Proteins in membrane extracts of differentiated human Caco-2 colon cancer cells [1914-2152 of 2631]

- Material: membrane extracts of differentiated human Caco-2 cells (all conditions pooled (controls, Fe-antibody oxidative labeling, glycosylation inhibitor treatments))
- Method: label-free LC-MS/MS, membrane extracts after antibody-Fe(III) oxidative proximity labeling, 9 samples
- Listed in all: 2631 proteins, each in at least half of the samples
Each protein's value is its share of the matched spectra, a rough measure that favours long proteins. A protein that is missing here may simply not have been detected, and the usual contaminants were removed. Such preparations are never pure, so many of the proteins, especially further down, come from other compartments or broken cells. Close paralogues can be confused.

1914. CRYZ (Quinone oxidoreductase) [Q08257]  62 ppm
1915. TIMM8A (Mitochondrial import inner membrane translocase subunit Tim8 A) [O60220]  62 ppm
1916. PSMA4 (Proteasome subunit alpha type-4) [P25789]  62 ppm
1917. LUC7L3 (Luc7-like protein 3) [O95232]  62 ppm
1918. HSD3B1/HSD3B2 (3 beta-hydroxysteroid dehydrogenase/Delta 5-->4-isomerase type 1) [P14060]  62 ppm
1919. ABCG2 (Broad substrate specificity ATP-binding cassette transporter ABCG2) [Q9UNQ0]  62 ppm
1920. SLC1A1 (Excitatory amino acid transporter 3) [P43005]  62 ppm
1921. TM4SF5 (Transmembrane 4 L6 family member 5) [O14894]  62 ppm
1922. TXN (Thioredoxin) [P10599]  62 ppm
1923. ACOT9 (Acyl-coenzyme A thioesterase 9, mitochondrial) [Q9Y305]  62 ppm
1924. CHMP2A (Charged multivesicular body protein 2a) [O43633]  62 ppm
1925. TJP1 (Tight junction protein 1) [Q07157]  62 ppm
1926. ALG3 (Dol-P-Man:Man(5)GlcNAc(2)-PP-Dol alpha-1,3-mannosyltransferase) [Q92685]  62 ppm
1927. SNRPB/SNRPN (Small nuclear ribonucleoprotein-associated proteins B and B') [P14678]  62 ppm
1928. SLC41A3 (Solute carrier family 41 member 3) [Q96GZ6]  62 ppm
1929. NDUFAF3 (NADH dehydrogenase [ubiquinone] 1 alpha subcomplex assembly factor 3) [Q9BU61]  62 ppm
1930. SMIM20 (Small integral membrane protein 20) [Q8N5G0]  62 ppm
1931. ABHD10 (Palmitoyl-protein thioesterase ABHD10, mitochondrial) [Q9NUJ1]  62 ppm
1932. POLDIP2 (Polymerase delta-interacting protein 2) [Q9Y2S7]  62 ppm
1933. FAM83B (Protein FAM83B) [Q5T0W9]  62 ppm
1934. ICMT (Protein-S-isoprenylcysteine O-methyltransferase) [O60725]  62 ppm
1935. LIN7C (Protein lin-7 homolog C) [Q9NUP9]  62 ppm
1936. TRPM7 (Transient receptor potential cation channel subfamily M member 7) [Q96QT4]  62 ppm
1937. RABAC1 (Prenylated Rab acceptor protein 1) [Q9UI14]  62 ppm
1938. PRCP (Lysosomal Pro-X carboxypeptidase) [P42785]  62 ppm
1939. SLC49A4 (Solute carrier family 49 member 4) [Q96SL1]  62 ppm
1940. DAAM1 (Disheveled-associated activator of morphogenesis 1) [Q9Y4D1]  62 ppm
1941. RBM4 (RNA-binding protein 4) [Q9BWF3]  62 ppm
1942. COG8 (Conserved oligomeric Golgi complex subunit 8) [Q96MW5]  62 ppm
1943. TPT1 (Translationally-controlled tumor protein) [P13693]  62 ppm
1944. LGR4 (Leucine-rich repeat-containing G-protein coupled receptor 4) [Q9BXB1]  62 ppm
1945. PSMB1 (Proteasome subunit beta type-1) [P20618]  62 ppm
1946. PSMC5 (26S proteasome regulatory subunit 8) [P62195]  62 ppm
1947. SLC30A9 (Proton-coupled zinc antiporter SLC30A9, mitochondrial) [Q6PML9]  62 ppm
1948. MFSD4B (Sodium-dependent glucose transporter 1) [Q5TF39]  62 ppm
1949. CELF1 (CUGBP Elav-like family member 1) [Q92879]  62 ppm
1950. GNG10 (Guanine nucleotide-binding protein G(I)/G(S)/G(O) subunit gamma-10) [P50151]  62 ppm
1951. ECSIT (Evolutionarily conserved signaling intermediate in Toll pathway, mitochondrial) [Q9BQ95]  62 ppm
1952. ATP1A2 (Sodium/potassium-transporting ATPase subunit alpha-2) [P50993]  62 ppm
1953. SON (Protein SON) [P18583]  62 ppm
1954. SUMF2 (Inactive C-alpha-formylglycine-generating enzyme 2) [Q8NBJ7]  62 ppm
1955. EIF2S1 (Eukaryotic translation initiation factor 2 subunit 1) [P05198]  62 ppm
1956. ETFDH (Electron transfer flavoprotein-ubiquinone oxidoreductase, mitochondrial) [Q16134]  62 ppm
1957. TMX4 (Thioredoxin-related transmembrane protein 4) [Q9H1E5]  61 ppm
1958. SLC35D2 (Nucleotide sugar transporter SLC35D2) [Q76EJ3]  61 ppm
1959. GPR39 (G-protein coupled receptor 39) [O43194]  61 ppm
1960. MT-ND1 (NADH-ubiquinone oxidoreductase chain 1) [P03886]  61 ppm
1961. ATP8A1 (Phospholipid-transporting ATPase IA) [Q9Y2Q0]  61 ppm
1962. PIP4P1 (Type 1 phosphatidylinositol 4,5-bisphosphate 4-phosphatase) [Q86T03]  61 ppm
1963. SOD2 (Superoxide dismutase [Mn], mitochondrial) [P04179]  58 ppm
1964. GSTA1 (Glutathione S-transferase A1) [P08263]  58 ppm
1965. SLC25A19 (Mitochondrial thiamine pyrophosphate carrier) [Q9HC21]  58 ppm
1966. CCNYL1 (Cyclin-Y-like protein 1) [Q8N7R7]  58 ppm
1967. ARL6IP6 (ADP-ribosylation factor-like protein 6-interacting protein 6) [Q8N6S5]  58 ppm
1968. FA2H (Fatty acid 2-hydroxylase) [Q7L5A8]  58 ppm
1969. DHRSX (Polyprenol dehydrogenase) [Q8N5I4]  57 ppm
1970. NDUFA7 (NADH dehydrogenase [ubiquinone] 1 alpha subcomplex subunit 7) [O95182]  57 ppm
1971. AGTRAP (Type-1 angiotensin II receptor-associated protein) [Q6RW13]  57 ppm
1972. RAB32 (Ras-related protein Rab-32) [Q13637]  57 ppm
1973. DDX46 (Probable ATP-dependent RNA helicase DDX46) [Q7L014]  57 ppm
1974. RAD21 (Double-strand-break repair protein rad21 homolog) [O60216]  57 ppm
1975. EIF4H (Eukaryotic translation initiation factor 4H) [Q15056]  57 ppm
1976. OSTC (Oligosaccharyltransferase complex subunit OSTC) [Q9NRP0]  57 ppm
1977. OTUB1 (Ubiquitin thioesterase OTUB1) [Q96FW1]  57 ppm
1978. ARHGEF2 (Rho guanine nucleotide exchange factor 2) [Q92974]  57 ppm
1979. ADCK5 (Uncharacterized aarF domain-containing protein kinase 5) [Q3MIX3]  57 ppm
1980. ACP1 (Low molecular weight phosphotyrosine protein phosphatase) [P24666]  57 ppm
1981. SDHD (Succinate dehydrogenase [ubiquinone] cytochrome b small subunit, mitochondrial) [O14521]  57 ppm
1982. PLXNB1 (Plexin-B1) [O43157]  57 ppm
1983. MRPS22 (Small ribosomal subunit protein mS22) [P82650]  57 ppm
1984. PEMT (Phosphatidylethanolamine N-methyltransferase) [Q9UBM1]  57 ppm
1985. MAPK1 (Mitogen-activated protein kinase 1) [P28482]  57 ppm
1986. ITPR2 (Inositol 1,4,5-trisphosphate-gated calcium channel ITPR2) [Q14571]  57 ppm
1987. SLC39A9 (Zinc transporter ZIP9) [Q9NUM3]  57 ppm
1988. CKMT1A (Creatine kinase U-type, mitochondrial) [P12532]  57 ppm
1989. NDUFS5 (NADH dehydrogenase [ubiquinone] iron-sulfur protein 5) [O43920]  57 ppm
1990. SFXN2 (Sideroflexin-2) [Q96NB2]  57 ppm
1991. TSPAN31 (Tetraspanin-31) [Q12999]  57 ppm
1992. ATP6V0B (V-type proton ATPase 21 kDa proteolipid subunit c'') [Q99437]  57 ppm
1993. UBE2I (SUMO-conjugating enzyme UBC9) [P63279]  57 ppm
1994. TRABD (TraB domain-containing protein) [Q9H4I3]  57 ppm
1995. DST (Dystonin) [Q03001]  57 ppm
1996. SLC23A1 (Solute carrier family 23 member 1) [Q9UHI7]  57 ppm
1997. SNU13 (NHP2-like protein 1) [P55769]  57 ppm
1998. ISOC2 (Isochorismatase domain-containing protein 2) [Q96AB3]  57 ppm
1999. ITM2C (Integral membrane protein 2C) [Q9NQX7]  57 ppm
2000. GOLPH3 (Golgi phosphoprotein 3) [Q9H4A6]  57 ppm
2001. TJP3 (Tight junction protein ZO-3) [O95049]  57 ppm
2002. GLMP (Glycosylated lysosomal membrane protein) [Q8WWB7]  57 ppm
2003. RFC5 (Replication factor C subunit 5) [P40937]  57 ppm
2004. ARMC10 (Armadillo repeat-containing protein 10) [Q8N2F6]  57 ppm
2005. TIMM13 (Mitochondrial import inner membrane translocase subunit Tim13) [Q9Y5L4]  57 ppm
2006. CYSTM1 (Cysteine-rich and transmembrane domain-containing protein 1) [Q9H1C7]  57 ppm
2007. SNX3 (Sorting nexin-3) [O60493]  57 ppm
2008. BID (BH3-interacting domain death agonist) [P55957]  57 ppm
2009. TMEM238 (Transmembrane protein 238) [C9JI98]  57 ppm
2010. PSMA6 (Proteasome subunit alpha type-6) [P60900]  57 ppm
2011. OAS1 (2'-5'-oligoadenylate synthase 1) [P00973]  57 ppm
2012. SCAF4 (SR-related and CTD-associated factor 4) [O95104]  57 ppm
2013. GPAM (Glycerol-3-phosphate acyltransferase 1, mitochondrial) [Q9HCL2]  57 ppm
2014. KCT2 (Keratinocyte-associated transmembrane protein 2) [Q8NC54]  57 ppm
2015. PAK6 (Serine/threonine-protein kinase PAK 6) [Q9NQU5]  57 ppm
2016. EIF3M (Eukaryotic translation initiation factor 3 subunit M) [Q7L2H7]  57 ppm
2017. SEC23IP (SEC23-interacting protein) [Q9Y6Y8]  57 ppm
2018. GRID1 (Glutamate receptor ionotropic, delta-1) [Q9ULK0]  57 ppm
2019. TMEM176B (Transmembrane protein 176B) [Q3YBM2]  57 ppm
2020. ENTPD6 (Ectonucleoside triphosphate diphosphohydrolase 6) [O75354]  53 ppm
2021. NDUFA5 (NADH dehydrogenase [ubiquinone] 1 alpha subcomplex subunit 5) [Q16718]  53 ppm
2022. TMBIM1 (Protein lifeguard 3) [Q969X1]  53 ppm
2023. TIMM29 (Mitochondrial import inner membrane translocase subunit Tim29) [Q9BSF4]  53 ppm
2024. MMP15 (Matrix metalloproteinase-15) [P51511]  53 ppm
2025. ARFRP1 (ADP-ribosylation factor-related protein 1) [Q13795]  53 ppm
2026. PLPP6 (Polyisoprenoid diphosphate/phosphate phosphohydrolase PLPP6) [Q8IY26]  53 ppm
2027. MARS1 (Methionine--tRNA ligase, cytoplasmic) [P56192]  53 ppm
2028. CNPY2 (Protein canopy homolog 2) [Q9Y2B0]  53 ppm
2029. ORMDL2 (ORM1-like protein 2) [Q53FV1]  53 ppm
2030. NUMB (Protein numb homolog) [P49757]  53 ppm
2031. RFC1 (Replication factor C subunit 1) [P35251]  53 ppm
2032. ACVR1B (Activin receptor type-1B) [P36896]  53 ppm
2033. SRP14 (Signal recognition particle 14 kDa protein) [P37108]  53 ppm
2034. RAP2C (Ras-related protein Rap-2c) [Q9Y3L5]  53 ppm
2035. RAB13 (Ras-related protein Rab-13) [P51153]  53 ppm
2036. NCBP2AS2 (Protein NCBP2AS2) [Q69YL0]  53 ppm
2037. PRDX2 (Peroxiredoxin-2) [P32119]  53 ppm
2038. MSH6 (DNA mismatch repair protein Msh6) [P52701]  53 ppm
2039. USP5 (Ubiquitin carboxyl-terminal hydrolase 5) [P45974]  53 ppm
2040. DDX54 (ATP-dependent RNA helicase DDX54) [Q8TDD1]  53 ppm
2041. DDX19A/DDX19B (ATP-dependent RNA helicase DDX19A) [Q9NUU7]  53 ppm
2042. PEX6 (Peroxisomal ATPase PEX6) [Q13608]  53 ppm
2043. HNRNPH2 (Heterogeneous nuclear ribonucleoprotein H2) [P55795]  53 ppm
2044. PCMT1 (Protein-L-isoaspartate(D-aspartate) O-methyltransferase) [P22061]  53 ppm
2045. LDAH (Lipid droplet-associated hydrolase) [Q9H6V9]  53 ppm
2046. PAFAH1B2 (Platelet-activating factor acetylhydrolase IB subunit alpha2) [P68402]  53 ppm
2047. TMEM179B (Transmembrane protein 179B) [Q7Z7N9]  53 ppm
2048. DOCK7 (Dedicator of cytokinesis protein 7) [Q96N67]  53 ppm
2049. EXOC8 (Exocyst complex component 8) [Q8IYI6]  53 ppm
2050. USP10 (Ubiquitin carboxyl-terminal hydrolase 10) [Q14694]  53 ppm
2051. HDLBP (Vigilin) [Q00341]  53 ppm
2052. ACAD10 (Acyl-CoA dehydrogenase family member 10) [Q6JQN1]  53 ppm
2053. GNG4 (Guanine nucleotide-binding protein G(I)/G(S)/G(O) subunit gamma-4) [P50150]  53 ppm
2054. SERINC1 (Serine incorporator 1) [Q9NRX5]  53 ppm
2055. ABHD3 (Phospholipase ABHD3) [Q8WU67]  53 ppm
2056. GORASP2 (Golgi reassembly-stacking protein 2) [Q9H8Y8]  53 ppm
2057. HSPA4 (Heat shock 70 kDa protein 4) [P34932]  53 ppm
2058. YIF1B (Protein YIF1B) [Q5BJH7]  53 ppm
2059. SFT2D3 (Vesicle transport protein SFT2C) [Q587I9]  53 ppm
2060. SNAP29 (Synaptosomal-associated protein 29) [O95721]  53 ppm
2061. MYDGF (Myeloid-derived growth factor) [Q969H8]  53 ppm
2062. RRAGC (Ras-related GTP-binding protein C) [Q9HB90]  53 ppm
2063. RRS1 (Ribosome biogenesis regulatory protein homolog) [Q15050]  53 ppm
2064. NDUFB7 (NADH dehydrogenase [ubiquinone] 1 beta subcomplex subunit 7) [P17568]  53 ppm
2065. SPPL2A (Signal peptide peptidase-like 2A) [Q8TCT8]  53 ppm
2066. SEC24A (Protein transport protein Sec24A) [O95486]  52 ppm
2067. ARHGAP12 (Rho GTPase-activating protein 12) [Q8IWW6]  52 ppm
2068. ADNP (Activity-dependent neuroprotector homeobox protein) [Q9H2P0]  52 ppm
2069. CAMLG (Guided entry of tail-anchored proteins factor CAMLG) [P49069]  49 ppm
2070. CD74 (HLA class II histocompatibility antigen gamma chain) [P04233]  49 ppm
2071. PGD (6-phosphogluconate dehydrogenase, decarboxylating) [P52209]  49 ppm
2072. PTGES (Prostaglandin E synthase) [O14684]  49 ppm
2073. MSH2 (DNA mismatch repair protein Msh2) [P43246]  49 ppm
2074. SDR39U1 (Epimerase family protein SDR39U1) [Q9NRG7]  49 ppm
2075. VKORC1 (Vitamin K epoxide reductase complex subunit 1) [Q9BQB6]  49 ppm
2076. SMCO4 (Single-pass membrane and coiled-coil domain-containing protein 4) [Q9NRQ5]  49 ppm
2077. SLC30A5 (Proton-coupled zinc antiporter SLC30A5) [Q8TAD4]  49 ppm
2078. H1-2 (Histone H1.2) [P16403]  49 ppm
2079. GAA (Lysosomal alpha-glucosidase) [P10253]  49 ppm
2080. YIPF4 (Protein YIPF4) [Q9BSR8]  49 ppm
2081. MICOS10 (MICOS complex subunit MIC10) [Q5TGZ0]  49 ppm
2082. EFNB2 (Ephrin-B2) [P52799]  49 ppm
2083. ACE2 (Angiotensin-converting enzyme 2) [Q9BYF1]  49 ppm
2084. EHD4 (EH domain-containing protein 4) [Q9H223]  49 ppm
2085. CLU (Clusterin) [P10909]  49 ppm
2086. HNRNPUL1 (Heterogeneous nuclear ribonucleoprotein U-like protein 1) [Q9BUJ2]  49 ppm
2087. ABI1 (Abl interactor 1) [Q8IZP0]  49 ppm
2088. GFM2 (Ribosome-releasing factor 2, mitochondrial) [Q969S9]  49 ppm
2089. CHPF2 (Chondroitin sulfate glucuronyltransferase) [Q9P2E5]  49 ppm
2090. DDX10 (Probable ATP-dependent RNA helicase DDX10) [Q13206]  49 ppm
2091. CD2AP (CD2-associated protein) [Q9Y5K6]  49 ppm
2092. RPS10 (Small ribosomal subunit protein eS10) [P46783]  48 ppm
2093. ADAR (Double-stranded RNA-specific adenosine deaminase) [P55265]  48 ppm
2094. VPS25 (Vacuolar protein-sorting-associated protein 25) [Q9BRG1]  48 ppm
2095. LRP5 (Low-density lipoprotein receptor-related protein 5) [O75197]  48 ppm
2096. UQCR11 (Cytochrome b-c1 complex subunit 10) [O14957]  48 ppm
2097. KCNN4 (Intermediate conductance calcium-activated potassium channel protein 4) [O15554]  48 ppm
2098. CARS2 (Probable cysteine--tRNA ligase, mitochondrial) [Q9HA77]  48 ppm
2099. NXF1 (Nuclear RNA export factor 1) [Q9UBU9]  48 ppm
2100. MRPL9 (Large ribosomal subunit protein bL9m) [Q9BYD2]  48 ppm
2101. KDELR3 (ER lumen protein-retaining receptor 3) [O43731]  48 ppm
2102. RAB5A (Ras-related protein Rab-5A) [P20339]  48 ppm
2103. COA1 (Cytochrome c oxidase assembly factor 1 homolog) [Q9GZY4]  48 ppm
2104. SLC31A1 (High affinity copper uptake protein 1) [O15431]  48 ppm
2105. CENPV (Centromere protein V) [Q7Z7K6]  48 ppm
2106. CHST3 (Carbohydrate sulfotransferase 3) [Q7LGC8]  48 ppm
2107. MRS2 (Magnesium transporter MRS2 homolog, mitochondrial) [Q9HD23]  48 ppm
2108. WLS (Protein wntless homolog) [Q5T9L3]  48 ppm
2109. NDFIP1 (NEDD4 family-interacting protein 1) [Q9BT67]  48 ppm
2110. AADAC (Arylacetamide deacetylase) [P22760]  48 ppm
2111. CTSA (Lysosomal protective protein) [P10619]  48 ppm
2112. ILK (Scaffold protein ILK) [Q13418]  48 ppm
2113. EBAG9 (Receptor-binding cancer antigen expressed on SiSo cells) [O00559]  48 ppm
2114. UBE2L3 (Ubiquitin-conjugating enzyme E2 L3) [P68036]  48 ppm
2115. CLIC5 (Chloride intracellular channel protein 5) [Q9NZA1]  48 ppm
2116. VPS53 (Vacuolar protein sorting-associated protein 53 homolog) [Q5VIR6]  48 ppm
2117. DCUN1D3 (DCN1-like protein 3) [Q8IWE4]  48 ppm
2118. GTPBP6 (Putative GTP-binding protein 6) [O43824]  48 ppm
2119. HDHD3 (Haloacid dehalogenase-like hydrolase domain-containing protein 3) [Q9BSH5]  48 ppm
2120. KLHL15 (Kelch-like protein 15) [Q96M94]  48 ppm
2121. YWHAH (14-3-3 protein eta) [Q04917]  48 ppm
2122. SMC4 (Structural maintenance of chromosomes protein 4) [Q9NTJ3]  48 ppm
2123. FADD (FAS-associated death domain protein) [Q13158]  48 ppm
2124. LYPLAL1 (Lysophospholipase-like protein 1) [Q5VWZ2]  48 ppm
2125. BROX (BRO1 domain-containing protein BROX) [Q5VW32]  48 ppm
2126. MGMT (Methylated-DNA--protein-cysteine methyltransferase) [P16455]  48 ppm
2127. HSDL1 (Inactive hydroxysteroid dehydrogenase-like protein 1) [Q3SXM5]  48 ppm
2128. TBC1D10B (TBC1 domain family member 10B) [Q4KMP7]  48 ppm
2129. TIMM17A (Mitochondrial import inner membrane translocase subunit Tim17-A) [Q99595]  48 ppm
2130. SEC16A (Protein transport protein Sec16A) [O15027]  48 ppm
2131. MRTO4 (mRNA turnover protein 4 homolog) [Q9UKD2]  48 ppm
2132. SHANK2 (SH3 and multiple ankyrin repeat domains protein 2) [Q9UPX8]  48 ppm
2133. SLC7A2 (Cationic amino acid transporter 2) [P52569]  48 ppm
2134. PPP1R13L (RelA-associated inhibitor) [Q8WUF5]  48 ppm
2135. PACSIN2 (Protein kinase C and casein kinase substrate in neurons protein 2) [Q9UNF0]  48 ppm
2136. CLDN3 (Claudin-3) [O15551]  44 ppm
2137. C11orf98 (Uncharacterized protein C11orf98) [E9PRG8]  44 ppm
2138. HHLA2 (HERV-H LTR-associating protein 2) [Q9UM44]  44 ppm
2139. CPNE1 (Copine-1) [Q99829]  44 ppm
2140. TMEM147 (BOS complex subunit TMEM147) [Q9BVK8]  44 ppm
2141. PPP2CB/PPP2CA (Serine/threonine-protein phosphatase 2A catalytic subunit beta isoform) [P62714]  44 ppm
2142. PSMC2 (26S proteasome regulatory subunit 7) [P35998]  44 ppm
2143. TSPOAP1 (Peripheral-type benzodiazepine receptor-associated protein 1) [O95153]  44 ppm
2144. NTPCR (Cancer-related nucleoside-triphosphatase) [Q9BSD7]  44 ppm
2145. SLC35F5 (Solute carrier family 35 member F5) [Q8WV83]  44 ppm
2146. TMEM201 (Transmembrane protein 201) [Q5SNT2]  44 ppm
2147. SELENOT (Thioredoxin reductase-like selenoprotein T) [P62341]  44 ppm
2148. RNF121 (E3 ubiquitin ligase RNF121) [Q9H920]  44 ppm
2149. CDC42BPB (Serine/threonine-protein kinase MRCK beta) [Q9Y5S2]  44 ppm
2150. PRKCZ (Protein kinase C zeta type) [Q05513]  44 ppm
2151. FSCN1 (Fascin) [Q16658]  44 ppm
2152. MRPL4 (Large ribosomal subunit protein uL4m) [Q9BYD3]  44 ppm